Mus musculus Tada2b (Transcriptional adapter) [D3Z4Z0]

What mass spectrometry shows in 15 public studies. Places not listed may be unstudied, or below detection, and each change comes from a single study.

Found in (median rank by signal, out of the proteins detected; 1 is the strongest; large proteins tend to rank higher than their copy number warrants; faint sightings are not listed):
CD8+ T cells; #3500 of 6800 (2 studies, 3300 to 3700)
hepatoma cells; #4200 of 8600 (1 study)
Th17 cells; #3600 of 6000 (1 study)
B cells; #4200 of 7100 (2 studies, 3900 to 4600)
IMG microglial cells; #4600 of 8100 (1 study)
microglia; #4200 of 6000 (1 study)
mast cells; #4500 of 6600 (1 study)
primary neurons; #6000 of 9200 (1 study)
cortical neurons; #5800 of 8600 (1 study)
glomeruli; #6400 of 9700 (1 study)

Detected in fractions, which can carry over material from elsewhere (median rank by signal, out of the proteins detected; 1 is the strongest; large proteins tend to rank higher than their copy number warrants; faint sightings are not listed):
C2C12 cells, nucleus; #1600 of 5800 (1 study)
embryonic stem cells, chromatin; #2000 of 7900 (1 study)

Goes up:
4 weeks vs 1 week of age [spleen of C57BL/6J mice]: 1.6-fold (n=10)

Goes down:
LPS + IL-4 stimulation vs naive [primary B cells from mouse lymph nodes, activated in culture]: 2.7-fold (n=3)
activated vs naive [primary B cells from mouse lymph nodes]: 2.2-fold (n=3)
LPS and IL-4 (24 h) vs naive [CD19+ B cells sorted from lymph nodes of adult C57BL/6 mice]: 1.6-fold (n=3)
anti-CD40 (40 h) vs naive [B cells purified from lymph nodes of adult C57BL/6 mice]: 1.9-fold (n=3)
anti-CD40 + IL-4 (40 h) vs naive [B cells purified from lymph nodes of adult C57BL/6 mice]: 1.7-fold (n=3)
anti-IgM (40 h) vs naive [B cells purified from lymph nodes of adult C57BL/6 mice]: 2.3-fold (n=3)
anti-IgM + anti-CD40 (40 h) vs naive [B cells purified from lymph nodes of adult C57BL/6 mice]: 3.2-fold (n=3); this study has 2 more such comparisons
CD3/CD28 stimulation for 48 h vs not stimulated, Foxk1 knockout [CD8+ T cells from wild-type mice]: 1.6-fold (n=4)
IgE and IL-33 vs untreated [cultured primary mouse mast cells]: 1.5-fold (n=4)
IL-4 and IL-33 vs untreated [cultured primary mouse mast cells]: 1.8-fold (n=4)
IgE, IL-4 and IL-33 vs untreated [cultured primary mouse mast cells]: 2.1-fold (n=4)